Title: Lysophosphatidylserine lipase ABHD12 (ABHD12), Homo sapiens (entries 1 to 253 of 759)

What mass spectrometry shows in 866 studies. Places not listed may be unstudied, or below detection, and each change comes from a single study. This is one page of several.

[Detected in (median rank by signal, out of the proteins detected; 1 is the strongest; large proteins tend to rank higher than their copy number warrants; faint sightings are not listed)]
- NCI-H660 cells	rank 590 of 9500 (1 study)
- SaOS-2 cells	rank 550 of 7000 (1 study)
- cultured adipocytes	rank 570 of 6000 (1 study)
- HCCLM3 cells	rank 650 of 5800 (1 study)
- oocytes	rank 410 of 1900 (1 study)
- induced hepatocytes	rank 730 of 5900 (1 study)
- OV231 cells	rank 820 of 7200 (1 study)
- HMy2.C1R cells	rank 940 of 7700 (1 study)
- prostate tumor orthograft (Homo sapiens with Mus musculus)	rank 620 of 3000 (1 study)
- urothelial tumoroids	rank 710 of 3800 (1 study)
- placental villi (Homo sapiens with Zika virus)	rank 700 of 3200 (1 study)
- microglia	rank 1100 of 7200 (1 study)
- proximal tubular epithelial cells	rank 1000 of 6400 (1 study)
- TT cells	rank 1200 of 8100 (1 study)
- PEO1 cells	rank 1100 of 6300 (1 study)
- monocyte-derived macrophages	rank 830 of 3900 (10 studies, middle half 580 to 1100)
- urothelial tumor cells	rank 820 of 3700 (1 study)
- SNU-423 cells	rank 1100 of 6600 (1 study)
- MDA-MB-415 cells	rank 870 of 4000 (1 study)
- QH cells	rank 820 of 3500 (1 study)
- MKN45 cells	rank 690 of 2400 (1 study)
- IMR-90 cells	rank 1200 of 7500 (1 study)
- NUGC-4 cells	rank 710 of 2300 (1 study)
- podocytes	rank 760 of 2700 (2 studies, 640 to 880)
- placental villi	rank 850 of 3200 (1 study)
- dentate gyrus	rank 1000 of 4900 (1 study)
- diffuse intrinsic pontine glioma cells	rank 790 of 2600 (1 study)
- iPSC-derived macrophages	rank 1000 of 4500 (4 studies, 410 to 1100)
- macrophages	rank 950 of 3600 (2 studies, 660 to 1200)
- iPSC-derived microglia	rank 1100 of 4800 (4 studies, 700 to 1500)
- prostate cancer organoids	rank 1300 of 7100 (1 study)
- SK-MEL-28 cells	rank 1300 of 7000 (2 studies, 1200 to 1500)
- Huh7 cells (Homo sapiens with Dengue virus)	rank 690 of 1800 (1 study)
- SNU-387 cells	rank 1300 of 6300 (2 studies, 950 to 1600)
- CA1 region of hippocampus	rank 1200 of 5300 (1 study)
- Huh7 cells (Homo sapiens with SARS coronavirus)	rank 1300 of 6500 (1 study)
- HFE145 cells	rank 830 of 2400 (1 study)
- HT-29 cells	rank 1500 of 7500 (5 studies, 260 to 4500)
- Huh7 cells (Homo sapiens with MERS coronavirus)	rank 1400 of 6900 (1 study)
- bladder cancer cell lines	rank 1200 of 4900 (1 study)
- valve interstitial cells	rank 1500 of 7600 (1 study)
- HBLAK cells	rank 870 of 2400 (1 study)
- glioblastoma stem cells	rank 960 of 2900 (2 studies, 620 to 1300)
- BE(2)-C cells	rank 1500 of 7400 (1 study)
- astrocytes (Homo sapiens with Severe acute respiratory syndrome coronavirus 2)	rank 1300 of 5600 (1 study)
- frontal cortex	rank 1100 of 3700 (2 studies, 740 to 1400)
- astrocytes (Homo sapiens with Human immunodeficiency virus 1 with Severe acute respiratory syndrome coronavirus 2)	rank 1300 of 5600 (1 study)
- GAMG cells	rank 1500 of 7000 (2 studies, 800 to 2200)
- transplanted colon organoids	rank 1200 of 4700 (1 study)
- pericytes	rank 1500 of 6500 (1 study)
- iPSC-derived endothelial cells	rank 1500 of 6700 (1 study)
- SW1463 cells	rank 1800 of 8600 (1 study)
- THP-1 macrophages	rank 1400 of 4800 (8 studies, middle half 1200 to 1900)
- exocrine pancreas	rank 1500 of 5800 (2 studies, 1200 to 1800)
- OE33 cells	rank 1300 of 4600 (2 studies, 950 to 1700)
- bile duct	rank 1300 of 4600 (1 study)
- Huh7 cells (Homo sapiens with Zika virus)	rank 840 of 1800 (1 study)
- gingival fibroblasts (Homo sapiens with Human alphaherpesvirus 1)	rank 1400 of 5200 (1 study)
- LX-2 cells	rank 1700 of 7300 (2 studies, 920 to 2500)
- pleura	rank 1500 of 5500 (1 study)
- SF188 cells	rank 1100 of 2800 (1 study)
- patient-derived tumoroids	rank 1700 of 6600 (1 study)
- hESC-derived organoids	rank 1800 of 7200 (1 study)
- entorhinal cortex	rank 1400 of 4800 (1 study)
- induced pluripotent stem cells	rank 1800 of 7500 (16 studies, middle half 1300 to 2500)
- glioma stem cells	rank 1800 of 7000 (3 studies, 1700 to 3600)
- Merkel cell carcinoma xenograft tumor (Homo sapiens with Mus musculus)	rank 2200 of 11000 (1 study)
- glioblastoma cells	rank 1800 of 6800 (4 studies, 1400 to 3500)
- SCC61 cells	rank 1200 of 3300 (1 study)
- Capan-2 cells	rank 1500 of 4900 (1 study)
- Huh7 cells (Homo sapiens with Severe acute respiratory syndrome coronavirus 2)	rank 1700 of 5900 (2 studies, 1300 to 2100)
- hepatic stellate cells	rank 1700 of 6400 (1 study)
- KCNR cells	rank 2000 of 8700 (1 study)
- 2-cell embryo	rank 1700 of 6100 (1 study)
- iPSC-derived cardiomyocytes	rank 1700 of 6200 (5 studies, 1600 to 3200)
- MOLM-13 cells	rank 1900 of 7600 (2 studies, 1800 to 2000)
- iPSC-derived cardiac cells	rank 1800 of 6800 (1 study)
- placenta barrier model	rank 1800 of 7000 (1 study)
- exocrine pancreas parenchyma	rank 1700 of 5900 (1 study)
- pancreatic islets	rank 1700 of 5800 (2 studies, 1600 to 1800)
- craniopharyngioma	rank 1300 of 3600 (1 study)
- THP-1 cells (Homo sapiens with Mycobacterium marinum)	rank 1200 of 3100 (1 study)
- osteoblasts	rank 1900 of 7100 (1 study)
- A549 cells (Homo sapiens with Human adenovirus C serotype 5)	rank 1700 of 5600 (1 study)
- OV81.2 cells	rank 1900 of 7200 (1 study)
- premotor cortex	rank 1400 of 3700 (1 study)
- iPSC-derived neurons	rank 1900 of 6900 (5 studies, 1100 to 2500)
- 1411H cells	rank 1000 of 2100 (1 study)
- A549 cells (Homo sapiens with Influenza A virus)	rank 1900 of 7100 (4 studies, 1600 to 3000)
- intestinal organoid monolayers (Homo sapiens with microbial community)	rank 1800 of 6300 (1 study)
- SW1710 cells	rank 1100 of 2500 (1 study)
- mature monocyte-derived dendritic cells (Homo sapiens with human herpesvirus 1)	rank 1400 of 3800 (1 study)
- Huh7 cells	rank 1900 of 7300 (10 studies, middle half 1500 to 2500)
- RMG-1 cells	rank 1100 of 2500 (1 study)
- OECM-1 cells	rank 1900 of 6700 (1 study)
- germinal vesicle oocytes	rank 1800 of 6000 (1 study)
- monocytes (Homo sapiens with Zika virus)	rank 1200 of 2800 (1 study)
- iPSC-derived astrocytes	rank 1900 of 6800 (4 studies, 860 to 2800)
- SCaBER cells	rank 1700 of 5400 (1 study)
- MAST109 cells	rank 2200 of 8700 (1 study)
- 3D bone model	rank 1400 of 3300 (1 study)
- iPSC-derived astrocytes (Homo sapiens with JC polyomavirus)	rank 2000 of 7600 (1 study)
- Mast97 cells	rank 2200 of 8700 (1 study)
- breast tumor	rank 1600 of 4600 (3 studies, 1500 to 2300)
- Hep3B2.1-7 cells	rank 1900 of 6600 (1 study)
- HepG2 cells	rank 1900 of 6200 (19 studies, middle half 1500 to 2300)
- brain	rank 1600 of 4700 (5 studies, 860 to 1900)
- glioblastoma primary cells	rank 1300 of 3200 (1 study)
- HPAF-II cells	rank 1200 of 2700 (3 studies, 1200 to 1600)
- cancer-associated fibroblasts	rank 2000 of 6700 (2 studies, 1400 to 2500)
- substantia nigra	rank 1700 of 5000 (2 studies, 1500 to 1900)
- kidney tubular epithelial cells	rank 2300 of 9200 (1 study)
- perirhinal cortex	rank 1700 of 4900 (1 study)
- PeTa cells	rank 1500 of 3700 (1 study)
- astrocytes	rank 1600 of 4000 (3 studies, 1200 to 1600)
- colorectal cancer organoids	rank 2000 of 6300 (2 studies, 1500 to 2400)
- HFF-1 cells (Homo sapiens with Human betaherpesvirus 5)	rank 1800 of 5100 (1 study)
- colon organoids	rank 2100 of 7500 (1 study)
- pericytes (Homo sapiens with Human immunodeficiency virus 1 with Severe acute respiratory syndrome coronavirus 2)	rank 2000 of 6500 (1 study)
- RPMI-8226 cells	rank 1800 of 4900 (3 studies, 1100 to 2800)
- Flp-In T-REx 293 cells	rank 2300 of 8300 (1 study)
- peripheral blood AML blasts	rank 1900 of 5500 (1 study)
- cardiac fibroblasts	rank 1600 of 3900 (1 study)
- iPSC-derived dopaminergic neurons	rank 2400 of 8800 (1 study)
- pancreatic ductal adenocarcinoma xenograft (Homo sapiens with Mus musculus)	rank 1300 of 2800 (1 study)
- enteroids	rank 2000 of 6300 (1 study)
- OVCAR-3 cells	rank 2400 of 8700 (2 studies, 1300 to 3500)
- temporal artery	rank 1600 of 4200 (1 study)
- bone marrow mesenchymal stem cells	rank 1900 of 5500 (2 studies, 1600 to 2200)
- A549 cells (Homo sapiens with Influenza B virus)	rank 1900 of 5300 (1 study)
- COR-L24 cells	rank 2400 of 8500 (1 study)
- prefrontal cortex	rank 2400 of 8500 (1 study)
- monocyte-derived mature dendritic cells (Homo sapiens with Human alphaherpesvirus 1)	rank 1600 of 3900 (1 study)
- Purkinje cells	rank 1500 of 3400 (1 study)
- medulloblastoma tumor	rank 2300 of 8300 (1 study)
- temporal cortex	rank 1800 of 4800 (2 studies, 1400 to 2100)
- EGI-1 cells	rank 2000 of 5800 (1 study)
- pericytes (Homo sapiens with Severe acute respiratory syndrome coronavirus 2)	rank 2100 of 6500 (1 study)
- VCaP cells	rank 2000 of 6300 (2 studies, 1400 to 2700)
- cancer cell lines	rank 2200 of 6900 (2 studies, 1300 to 3000)
- skin organoid epidermis	rank 2200 of 7100 (1 study)
- OMM2.3 cells	rank 1500 of 3300 (1 study)
- DKFZ-BT66 cells	rank 2000 of 5700 (1 study)
- H4 cells	rank 1900 of 5100 (1 study)
- MKL-1 cells (Homo sapiens with Merkel cell polyomavirus)	rank 1600 of 3900 (1 study)
- neural stem cells	rank 2400 of 8400 (2 studies)
- NB1 cells	rank 2400 of 8300 (2 studies, 1900 to 2800)
- T47D cells	rank 2000 of 5900 (3 studies, 1600 to 2100)
- PL-21 cells	rank 2000 of 5700 (1 study)
- A549 cells	rank 2100 of 6400 (25 studies, middle half 1700 to 2400)
- kidney endothelial cells	rank 2400 of 8500 (1 study)
- liver endothelial cells	rank 2400 of 8400 (1 study)
- thyroid gland	rank 1700 of 4100 (2 studies, 1400 to 2000)
- RCC4 cells	rank 2100 of 6300 (1 study)
- monocyte-derived mature dendritic cells (Homo sapiens with Human alphaherpesvirus 2)	rank 1700 of 3900 (1 study)
- T24 cells	rank 2000 of 5700 (3 studies, 1200 to 3200)
- HCC1937 cells	rank 1700 of 4100 (1 study)
- SU.86.86 cells	rank 2400 of 7900 (1 study)
- pheochromocytoma cells	rank 1600 of 3600 (1 study)
- LS180 cells	rank 2900 of 11000 (1 study)
- UPMM2 cells	rank 1500 of 3000 (1 study)
- osteosarcoma cells	rank 2300 of 7100 (1 study)
- GSC456 glioblastoma stem cells	rank 2300 of 7000 (1 study)
- KMS-34 cells	rank 1900 of 4700 (1 study)
- Caco-2 cells	rank 1900 of 4500 (5 studies, 870 to 3000)
- A549-ACE2 cells (Homo sapiens with Severe acute respiratory syndrome-related coronavirus)	rank 2100 of 5700 (1 study)
- BEAS-2B cells	rank 2000 of 5200 (2 studies, 1400 to 2600)
- lung endothelial cells	rank 2600 of 8500 (1 study)
- ARPE-19 cells	rank 2300 of 6600 (2 studies, 2200 to 2300)
- MCF-7 cells	rank 2000 of 5300 (24 studies, middle half 1600 to 2500)
- cortical organoids	rank 1900 of 4900 (3 studies, 1900 to 2600)
- MCF7 and T47D cells	rank 2400 of 7400 (1 study)
- colon goblet cells	rank 2300 of 6800 (1 study)
- circulating osteoprogenitor cells	rank 1500 of 2900 (1 study)
- WaGa cells (Homo sapiens with Merkel cell polyomavirus)	rank 1800 of 4200 (1 study)
- OE19 cells	rank 1600 of 3200 (1 study)
- organotypic epidermis	rank 2300 of 6700 (1 study)
- Huh7 cells (Homo sapiens with Poliovirus)	rank 1200 of 1800 (1 study)
- mature monocyte-derived dendritic cells (Homo sapiens with human herpesvirus 2)	rank 1700 of 3800 (1 study)
- monocyte-derived mature dendritic cells	rank 1800 of 3900 (1 study)
- LP-1 cells	rank 2500 of 8100 (1 study)
- giant cell tumor of bone cells	rank 2400 of 7000 (1 study)
- LS1034 cells	rank 2500 of 7900 (1 study)
- patient-derived glioblastoma cells	rank 1800 of 4100 (1 study)
- embryoid bodies	rank 2400 of 7200 (1 study)
- neurons	rank 2100 of 5800 (1 study)
- VM-Cub-1 cells	rank 1400 of 2400 (1 study)
- lung tumor	rank 2100 of 5700 (4 studies, 1900 to 3500)
- MDA-MB-435 cells	rank 1300 of 2000 (1 study)
- JHOC-5 cells	rank 2400 of 6900 (2 studies, 1900 to 2800)
- A-498 cells	rank 2500 of 7400 (1 study)
- 22Rv1 cells	rank 2000 of 5100 (8 studies, middle half 1700 to 3300)
- iPSC-derived cardioids	rank 1900 of 4600 (1 study)
- PSN1 cells	rank 2700 of 8900 (1 study)
- subcutaneous adipose tissue	rank 1800 of 3900 (1 study)
- brain endothelial cells	rank 2700 of 8500 (1 study)
- metastatic tumor	rank 1300 of 2100 (1 study)
- dermal fibroblasts	rank 2200 of 5700 (8 studies, middle half 1700 to 3200)
- LNCaP cells	rank 2300 of 6100 (6 studies, 890 to 3400)
- gastric cancer cell lines	rank 2500 of 7500 (1 study)
- coronary artery smooth muscle cells	rank 1800 of 4000 (1 study)
- blood outgrowth endothelial cells	rank 2700 of 8300 (1 study)
- MV4-11 cells	rank 2300 of 6300 (6 studies, 1700 to 3000)
- THP-1 cells	rank 2100 of 5000 (14 studies, middle half 1400 to 3100)
- U251 cells	rank 2200 of 5400 (3 studies, 2100 to 2500)
- jejunal enterocytes	rank 2300 of 6200 (1 study)
- granulosa cells	rank 1900 of 4000 (4 studies, 1100 to 2200)
- limbal epithelial stem cells	rank 1900 of 4100 (1 study)
- cardiac endothelial cells	rank 2700 of 8400 (1 study)
- HaCaT cells (Homo sapiens with Human alphaherpesvirus 1)	rank 2400 of 6600 (1 study)
- aortic endothelial cells	rank 2700 of 8600 (1 study)
- parietal cortex	rank 1800 of 3700 (1 study)
- pancreatic neuroendocrine neoplasm	rank 2500 of 7000 (1 study)
- carotid atherosclerotic plaque	rank 2000 of 4400 (1 study)
- cultured cancer cells	rank 2700 of 8300 (1 study)
- pancreas	rank 2400 of 6300 (2 studies, 1700 to 3100)
- iPS cells	rank 2000 of 4300 (3 studies, 1700 to 2000)
- foreskin fibroblasts	rank 2600 of 7200 (1 study)
- CD4+ T cells	rank 2600 of 7700 (2 studies, 1500 to 3800)
- cerebral cortex	rank 2200 of 5500 (4 studies, 1200 to 2900)
- placenta	rank 1500 of 2500 (1 study)
- HaCaT cells	rank 2600 of 7500 (4 studies, 1100 to 3000)
- Huh1 cells	rank 2300 of 5900 (2 studies, 2100 to 2500)
- HFFF-TERT fibroblasts (Homo sapiens with Human betaherpesvirus 5)	rank 2500 of 7000 (2 studies, 2100 to 2900)
- neural progenitor cells	rank 2600 of 7300 (3 studies, 1400 to 3700)
- A549 cells (Homo sapiens with Severe acute respiratory syndrome coronavirus 2)	rank 1900 of 4100 (4 studies, 1500 to 2200)
- intestinal epithelial cell monolayers	rank 2200 of 5500 (1 study)
- A549 cells (Homo sapiens with Simian adenovirus Y25 with Severe acute respiratory syndrome coronavirus 2)	rank 2400 of 6400 (1 study)
- A549-hACE2 cells	rank 2500 of 6700 (1 study)
- tumor-associated macrophages	rank 2100 of 4700 (2 studies, 600 to 3600)
- N/TERT-1 keratinocytes	rank 2500 of 6900 (1 study)
- SK-N-BE(2) cells	rank 2500 of 6600 (2 studies, 2000 to 3000)
- KM12SM cells	rank 2500 of 6700 (1 study)
- A549-hACE2 cells (Homo sapiens with Severe acute respiratory syndrome coronavirus 2)	rank 2500 of 6700 (1 study)
- liver metastasis	rank 2600 of 7000 (1 study)
- cortical plate	rank 1600 of 2600 (1 study)
- synovial membrane	rank 2500 of 7000 (1 study)
- HMC3 cells	rank 2700 of 8100 (2 studies, 1700 to 3800)
- sonicate fluid	rank 1600 of 2700 (1 study)
- BxPC-3 cells	rank 1800 of 3400 (2 studies)
- iPSC-derived midbrain dopaminergic neurons	rank 2500 of 6800 (2 studies, 2500 to 2600)
- ovarian carcinoma	rank 2000 of 4400 (1 study)
- OPM-2 cells	rank 2800 of 8100 (1 study)
- liver sinusoidal endothelial cells	rank 2600 of 6800 (1 study)
- double-positive cells	rank 2400 of 5800 (1 study)
- HepAD38 cells	rank 2100 of 4400 (1 study)
- iris	rank 1600 of 2800 (1 study)
- ME-1 cells	rank 2400 of 5800 (1 study)
- OMM2.5 cells	rank 1800 of 3400 (1 study)
- skin tumor	rank 2500 of 6500 (1 study)
- induced neurons	rank 2600 of 6700 (4 studies, 1500 to 3700)
- anterior lens capsule	rank 2300 of 5500 (1 study)
- A673 cells	rank 2500 of 6300 (1 study)